**Triticum aestivum LOC123188631, Pyruvate kinase**

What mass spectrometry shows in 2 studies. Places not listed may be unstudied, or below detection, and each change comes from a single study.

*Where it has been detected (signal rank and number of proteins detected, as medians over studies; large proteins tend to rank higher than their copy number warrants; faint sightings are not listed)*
leaf  no. 1000 of 4100 (1 study)
root  no. 1600 of 6100 (1 study)

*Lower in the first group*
leaves of hydroponically grown wheat seedlings (cultivar Leningradskaya 6); drought (20% PEG-6000, 8 days) vs control: 1.4-fold (n=3)